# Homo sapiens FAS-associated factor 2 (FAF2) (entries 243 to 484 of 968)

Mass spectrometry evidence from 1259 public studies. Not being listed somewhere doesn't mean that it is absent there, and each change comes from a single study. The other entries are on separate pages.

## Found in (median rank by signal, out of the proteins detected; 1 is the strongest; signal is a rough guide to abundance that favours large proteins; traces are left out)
* SW480 and SW620 cells — no. 1100 of 3700 (1 study)
* H1688 cells — no. 830 of 2200 (1 study)
* SK-N-BE(2) cells (Homo sapiens with Human alphaherpesvirus 3) — no. 1300 of 5600 (1 study)
* JSQ-3 cells — no. 1000 of 3300 (1 study)
* peripheral blood AML blasts — no. 1300 of 5500 (1 study)
* HPNE cells — no. 1300 of 4900 (1 study)
* prostate tumor orthograft (Homo sapiens with Mus musculus) — no. 970 of 3000 (1 study)
* epithelial cells — no. 960 of 2900 (1 study)
* intracellular in epithelial cells (Pseudomonas aeruginosa with Homo sapiens) — no. 1200 of 4200 (1 study)
* HAP1 cells — no. 1500 of 7000 (12 studies, middle half 1000 to 2000)
* MKN cells — no. 850 of 2200 (1 study)
* colorectal cancer organoids — no. 1400 of 6200 (3 studies, 520 to 2400)
* A375 cells — no. 1400 of 5900 (14 studies, middle half 1000 to 1600)
* iPSC-derived cortical neurons — no. 1300 of 5500 (2 studies, 1300 to 1400)
* iPSC-derived myoblasts — no. 1400 of 5700 (1 study)
* cancer-associated fibroblasts — no. 1500 of 6700 (2 studies, 1100 to 1900)
* iPSC-derived neuronal cells — no. 1600 of 7600 (1 study)
* iPSC-derived retinal pigment epithelium — no. 1600 of 7600 (1 study)
* colon cancer cells — no. 1400 of 6100 (1 study)
* bile duct — no. 1200 of 4600 (1 study)
* SiHa cells (Homo sapiens with Human papillomavirus type 16) — no. 1100 of 3900 (1 study)
* HGEK-16 gingival keratinocytes — no. 1000 of 3100 (1 study)
* SIG-M5 cells — no. 1400 of 5800 (1 study)
* CD4+ T cells — no. 1600 of 7700 (3 studies, 690 to 2100)
* CD4+ CAR-T cells — no. 1300 of 5100 (1 study)
* primary hepatocytes — no. 1300 of 5400 (2 studies, 1300 to 1400)
* germinal vesicle oocytes — no. 1400 of 6000 (1 study)
* colon goblet cells — no. 1500 of 6800 (1 study)
* A375R cells — no. 1400 of 5600 (1 study)
* urothelial tumor cells — no. 1100 of 3700 (1 study)
* NUGC cells — no. 870 of 2200 (1 study)
* BJ fibroblasts — no. 920 of 2500 (1 study)
* KM12C cells — no. 1500 of 6800 (1 study)
* 1BR3-hTERT cells — no. 1600 of 7400 (1 study)
* NCI-H929 cells — no. 1700 of 8500 (1 study)
* astrocytes (Homo sapiens with Human immunodeficiency virus 1 with Severe acute respiratory syndrome coronavirus 2) — no. 1400 of 5600 (1 study)
* cortical organoids — no. 1300 of 4900 (4 studies, 1200 to 1700)
* mature monocyte-derived dendritic cells (Homo sapiens with human herpesvirus 1) — no. 1100 of 3800 (1 study)
* monocyte-derived macrophages — no. 1400 of 5700 (7 studies, 690 to 2000)
* pancreatic duct-like organoids — no. 1300 of 5200 (2 studies, 1200 to 1500)
* HGEK-16 gingival keratinocytes (Homo sapiens with Aggregatibacter aphrophilus with Aggregatibacter actinomycetemcomitans) — no. 1100 of 3300 (1 study)
* neural progenitor cells — no. 1600 of 7300 (3 studies, 1300 to 4000)
* endothelial cells — no. 1200 of 4300 (1 study)
* astrocytes (Homo sapiens with Severe acute respiratory syndrome coronavirus 2) — no. 1400 of 5600 (1 study)
* induced pluripotent stem cells — no. 1600 of 7500 (16 studies, middle half 1200 to 1900)
* neurons — no. 1400 of 5800 (1 study)
* A549 cells (Homo sapiens with Influenza A virus) — no. 1600 of 7100 (4 studies, 980 to 1800)
* HEK293 cells — no. 1400 of 6000 (47 studies, middle half 1200 to 1700)
* KM12 cells — no. 1400 of 5500 (2 studies, 1300 to 1500)
* H292 cells — no. 770 of 1700 (1 study)
* QH cells — no. 1100 of 3500 (1 study)
* JJN-3 cells — no. 1700 of 8400 (1 study)
* SK-N-BE(2)-C cells — no. 1300 of 4700 (1 study)
* HGEK-16 gingival keratinocytes (Homo sapiens with Aggregatibacter aphrophilus) — no. 1100 of 3300 (1 study)
* LS180 cells — no. 2000 of 11000 (1 study)
* PLB-985 cells — no. 1500 of 5900 (1 study)
* foreskin fibroblasts — no. 1000 of 3000 (3 studies, 730 to 1400)
* DLD-1 cells — no. 1200 of 4200 (8 studies, middle half 960 to 1600)
* liver spheroids — no. 1500 of 5900 (1 study)
* SD-1 cells — no. 1400 of 5700 (1 study)
* HEK293T cells (Homo sapiens with Human immunodeficiency virus 1) — no. 570 of 890 (1 study)
* myoblasts — no. 1100 of 3400 (1 study)
* HFE cells — no. 790 of 1700 (1 study)
* myoblasts (Homo sapiens with Zika virus) — no. 1100 of 3300 (1 study)
* RS4;11 cells — no. 1500 of 5800 (1 study)
* double-positive cells — no. 1500 of 5800 (1 study)
* SK-OV-3 cells — no. 1300 of 4400 (4 studies, 940 to 1900)
* K562 cells — no. 1500 of 5900 (21 studies, middle half 1200 to 2000)
* BJ-5ta cells — no. 1600 of 6400 (1 study)
* meibomian gland carcinoma cells — no. 1200 of 3800 (1 study)
* BT-549 cells — no. 1600 of 7000 (3 studies, 1100 to 1700)
* articular chondrocytes — no. 1700 of 7200 (1 study)
* AML blasts — no. 1500 of 5800 (2 studies)
* craniopharyngioma — no. 1200 of 3600 (1 study)
* hippocampal graft (Homo sapiens with Mus musculus) — no. 1700 of 7600 (1 study)
* SCC61 cells — no. 1100 of 3300 (1 study)
* cortical plate — no. 990 of 2600 (1 study)
* OMM2.5 cells — no. 1100 of 3400 (1 study)
* hCMEC/D3 cells — no. 1500 of 5500 (2 studies, 1200 to 1700)
* pluripotent stem cell-derived neurons — no. 1300 of 4100 (1 study)
* THP-1 cells (Homo sapiens with Semliki Forest virus) — no. 1400 of 4900 (1 study)
* RKO cells — no. 1500 of 5600 (8 studies, middle half 1300 to 1600)
* skin-derived mast cells — no. 1300 of 4100 (1 study)
* HFFF2 cells (Homo sapiens with Human betaherpesvirus 5) — no. 1600 of 6800 (1 study)
* NALM-6 cells — no. 1800 of 8100 (1 study)
* SK-MEL-147 cells — no. 1800 of 8000 (1 study)
* temporal cortex — no. 1400 of 4800 (2 studies, 1000 to 1700)
* LM2 cells — no. 1700 of 7400 (1 study)
* N/TERT keratinocytes — no. 1400 of 4700 (1 study)
* amniotic fluid cells — no. 1000 of 2700 (1 study)
* RC-K8 cells — no. 1800 of 7800 (1 study)
* HaCaT cells — no. 1400 of 5300 (6 studies, 750 to 2800)
* induced neurons — no. 1600 of 6400 (5 studies, 1000 to 2800)
* H4 neuroglioma cells — no. 1200 of 3500 (1 study)
* liver endothelial cells — no. 1800 of 8400 (1 study)
* peripheral blood leukemia cells — no. 1500 of 5600 (3 studies, 1400 to 1700)
* transplanted colon organoids — no. 1400 of 4700 (1 study)
* OCI cells — no. 1100 of 2900 (1 study)
* GP2d cells — no. 1600 of 6200 (1 study)
* BLM cells — no. 1800 of 7700 (1 study)
* SW620 cells — no. 1600 of 6500 (5 studies, 1000 to 2200)
* prefrontal cortex — no. 1900 of 8500 (1 study)
* OMM2.3 cells — no. 1200 of 3300 (1 study)
* cardiac endothelial cells — no. 1800 of 8400 (1 study)
* PL45 cells — no. 1000 of 2500 (1 study)
* SGBS preadipocytes — no. 1000 of 2600 (1 study)
* neuroblastoma cells — no. 1200 of 3800 (1 study)
* SCaBER cells — no. 1500 of 5400 (1 study)
* ovarian tumor — no. 1700 of 7300 (3 studies, 1700 to 1900)
* tumor-associated macrophages — no. 1400 of 4700 (2 studies, 1200 to 1500)
* MM6 cells — no. 1600 of 5900 (1 study)
* A2780 cells — no. 1700 of 7300 (3 studies, 690 to 3100)
* MCF7 and T47D cells — no. 1800 of 7400 (1 study)
* U2OS cells — no. 1400 of 4800 (20 studies, middle half 1100 to 2000)
* neural stem cells — no. 1900 of 8400 (2 studies, 1000 to 2700)
* substantia nigra — no. 1500 of 5000 (2 studies, 1400 to 1500)
* hTERT RPE-1 cells — no. 1700 of 7100 (3 studies, 1200 to 1900)
* Huh7 cells (Homo sapiens with SARS coronavirus) — no. 1600 of 6500 (1 study)
* internal thoracic artery endothelial cells — no. 1100 of 3000 (1 study)
* perirhinal cortex — no. 1400 of 4900 (1 study)
* RPTEC/TERT1 cells — no. 1300 of 4000 (1 study)
* Panc 10.05 cells — no. 1500 of 5500 (1 study)
* HPAC cells — no. 1300 of 4300 (2 studies, 1300 to 1400)
* SK-BR-3 cells — no. 1500 of 5600 (3 studies, 1300 to 3700)
* rectal cancer — no. 1300 of 4000 (1 study)
* QBI-293 cells — no. 1700 of 7000 (1 study)
* ventricular zone — no. 1100 of 2600 (1 study)
* IMR-90 cells — no. 1800 of 7500 (1 study)
* NCI-H292 cells — no. 940 of 2000 (1 study)
* 2102Ep cells — no. 1200 of 3200 (1 study)
* Capan-2 cells — no. 1300 of 3700 (2 studies, 990 to 1500)
* HT-29 cells — no. 1800 of 7100 (6 studies, 500 to 2000)
* midbrain organoids — no. 1400 of 4400 (2 studies, 970 to 1800)
* colon organoids — no. 1500 of 5400 (2 studies, 1100 to 1900)
* neuroepithelial stem cells — no. 1200 of 3200 (1 study)
* lung endothelial cells — no. 1900 of 8500 (1 study)
* SKM-1 cells — no. 1600 of 6000 (1 study)
* pluripotent stem cells — no. 1600 of 5600 (1 study)
* SNU-387 cells — no. 1700 of 6300 (2 studies)
* A431 cells — no. 1700 of 6200 (4 studies, 1000 to 1700)
* NCI-H1568 cells — no. 1800 of 7200 (1 study)
* ovarian clear cell carcinoma cells — no. 1700 of 6100 (1 study)
* dermal fibroblasts — no. 1600 of 5300 (10 studies, middle half 1300 to 2000)
* A-498 cells — no. 1600 of 5300 (2 studies, 1400 to 1700)
* LP-1 cells — no. 1900 of 8100 (1 study)
* THP-1 macrophages — no. 1500 of 4900 (7 studies, 980 to 3500)
* SKOV3-IP1 cells — no. 1700 of 6300 (1 study)
* SK-N-BE(2) cells — no. 1700 of 6600 (2 studies, 1400 to 2100)
* iPSC-derived macrophages — no. 1400 of 4500 (4 studies, 1300 to 2000)
* mobilized peripheral blood CD34+ cells — no. 2000 of 8300 (1 study)
* ME-1 cells — no. 1600 of 5800 (1 study)
* SK-N-SH cells (Homo sapiens with Japanese encephalitis virus) — no. 1200 of 3200 (1 study)
* MOLM-13 cells — no. 1500 of 4800 (4 studies, 1100 to 2200)
* NCI-H838 cells — no. 1200 of 3100 (1 study)
* mesenchymal stem cells — no. 1500 of 4800 (4 studies, 890 to 2100)
* MDA-MB-231 cells — no. 1400 of 4300 (36 studies, middle half 1100 to 1600)
* Hs 766T cells — no. 1100 of 2700 (1 study)
* MKL-1 cells (Homo sapiens with Merkel cell polyomavirus) — no. 1400 of 3900 (1 study)
* breast tumor — no. 1400 of 4400 (6 studies, 1000 to 2200)
* brain — no. 1600 of 5700 (2 studies, 1400 to 1900)
* astrocytes — no. 1400 of 4000 (3 studies, 1400 to 1600)
* NB1 cells — no. 2000 of 8300 (2 studies, 1300 to 2600)
* SK-HEP-1 cells — no. 1300 of 3600 (1 study)
* Mono-Mac-6 cells — no. 1700 of 6000 (1 study)
* pancreatic neuroendocrine neoplasm — no. 1800 of 7000 (1 study)
* coronary artery smooth muscle cells — no. 1300 of 3600 (2 studies, 1200 to 1400)
* pancreatic ductal adenocarcinoma xenograft (Homo sapiens with Mus musculus) — no. 1200 of 2800 (1 study)
* cardiac fibroblasts — no. 1200 of 3200 (2 studies, 1100 to 1300)
* SQ20B cells — no. 1200 of 3200 (1 study)
* MDA-MB-415 cells — no. 1400 of 4000 (1 study)
* brain microvascular endothelial cells — no. 1500 of 4900 (5 studies, 1500 to 1600)
* OE19 cells — no. 1300 of 3200 (1 study)
* A673 cells — no. 1700 of 5900 (2 studies, 1400 to 2000)
* HepG2 cells — no. 1700 of 6200 (19 studies, middle half 1400 to 1900)
* HUVEC — no. 1800 of 6500 (5 studies, 1300 to 2500)
* AMO-1 cells — no. 1600 of 5300 (1 study)
* microglia — no. 1900 of 7200 (1 study)
* HPAF-II cells — no. 1100 of 2700 (3 studies, 770 to 1200)
* RT-112 cells — no. 1100 of 2600 (2 studies, 780 to 1500)
* CA1 region of hippocampus — no. 1600 of 5300 (1 study)
* brain endothelial cells — no. 2000 of 8500 (1 study)
* umbilical vein endothelial cells — no. 1700 of 5600 (4 studies, 1300 to 2900)
* cerebral organoids — no. 1700 of 5700 (8 studies, middle half 1300 to 1900)
* aortic endothelial cells — no. 1800 of 6100 (2 studies, 1400 to 2100)
* H460 cells — no. 1500 of 4800 (2 studies, 1100 to 1900)
* trophectoderm stem cells — no. 1200 of 3000 (1 study)
* EBC-1 cells — no. 1600 of 5000 (2 studies, 1300 to 1800)
* differentiated neural progenitor cells — no. 1700 of 5900 (1 study)
* MDA-MB-468 cells — no. 1700 of 5600 (5 studies, 1000 to 3500)
* breast cell lines — no. 1100 of 2300 (1 study)
* lung tumor — no. 1600 of 4700 (5 studies, 940 to 2200)
* exocrine pancreas parenchyma — no. 1100 of 2500 (1 study)
* mature monocyte-derived dendritic cells — no. 1400 of 3800 (1 study)
* placental villi (Homo sapiens with Zika virus) — no. 1300 of 3200 (1 study)
* HFF cells infected with parasites (Toxoplasma gondii with Homo sapiens) — no. 1400 of 4000 (1 study)
* NCI-H1975 cells — no. 1700 of 5500 (2 studies, 1100 to 2300)
* stratum corneum — no. 1300 of 3500 (1 study)
* AML cells — no. 1700 of 5800 (4 studies, 1700 to 2300)
* pancreas — no. 1500 of 4400 (4 studies, 1400 to 2100)
* embryo — no. 790 of 1200 (1 study)
* 2-cell embryo — no. 1800 of 6100 (1 study)
* adrenal gland — no. 1800 of 6300 (3 studies, 1600 to 1800)
* SK-N-SH cells (Homo sapiens with West Nile virus) — no. 1300 of 3200 (1 study)
* MEG-01 cells — no. 2000 of 7300 (2 studies, 1500 to 2400)
* mature monocyte-derived dendritic cells (Homo sapiens with human herpesvirus 2) — no. 1400 of 3800 (1 study)
* stem cell-derived islets — no. 1600 of 4700 (1 study)
* kidney endothelial cells — no. 2100 of 8500 (1 study)
* HEK293 Flp-In cells — no. 2100 of 8400 (1 study)
* melanoma — no. 2000 of 7300 (3 studies, 380 to 2200)
* 451Lu cells — no. 1400 of 4000 (1 study)
* HCC1937 cells — no. 1500 of 4100 (1 study)
* leukemic stem/progenitor cells — no. 2000 of 7800 (1 study)
* honeycomb cyst airway — no. 1400 of 3500 (1 study)
* iPSC-derived microglia — no. 1600 of 4800 (4 studies, 1300 to 2200)
* TIG-3 cells — no. 1900 of 6700 (1 study)
* Huh1 cells — no. 1800 of 5900 (2 studies, 1600 to 2000)
* acute myeloid leukemia cells — no. 1500 of 4300 (1 study)
* PC-3 and PC-3M cells — no. 1200 of 2600 (1 study)
* monocyte-derived mature dendritic cells (Homo sapiens with Human alphaherpesvirus 1) — no. 1500 of 3900 (1 study)
* SCC13 cells — no. 1500 of 4400 (1 study)
* HK-2 cells (Homo sapiens with Severe acute respiratory syndrome coronavirus 2) — no. 1500 of 4300 (1 study)
* iPSC-derived cardiomyocytes — no. 1800 of 6200 (5 studies, 1500 to 1900)
* naive pluripotent stem cells — no. 1500 of 4300 (1 study)
* AsPC-1 cells — no. 1500 of 4000 (3 studies, 1300 to 1700)
* Caco-2 cells (Homo sapiens with Severe acute respiratory syndrome coronavirus 2) — no. 1700 of 5100 (4 studies, 950 to 1900)
* RCC4 cells — no. 1900 of 6300 (1 study)
* dentate gyrus — no. 1600 of 4900 (1 study)
* HCCLM3 cells — no. 1800 of 5800 (1 study)
* Merkel cell carcinoma xenograft tumor (Homo sapiens with Mus musculus) — no. 2400 of 11000 (1 study)
* SK-N-SH cells — no. 1300 of 3300 (1 study)
* pancreatic tumor — no. 1700 of 5100 (4 studies, 1400 to 2500)
* synovial membrane — no. 2000 of 7000 (1 study)
* OCI-AML3 cells — no. 1600 of 4300 (3 studies, 920 to 2200)
* esophagus — no. 1800 of 5800 (3 studies, 300 to 3100)
* KGN cells — no. 1500 of 4100 (3 studies, 1200 to 1600)
* pancreatic tumor epithelium — no. 1300 of 3200 (1 study)
* hepatocytes — no. 1400 of 3500 (7 studies, 1000 to 1700)
* CD34+ bone marrow cells — no. 1500 of 4100 (1 study)
* CFPAC-1 cells — no. 1100 of 2200 (2 studies, 1000 to 1200)
* lung microvascular endothelial cells — no. 1600 of 4600 (1 study)
* maternal-fetal contact region — no. 840 of 1200 (1 study)
* PeTa cells — no. 1500 of 3700 (1 study)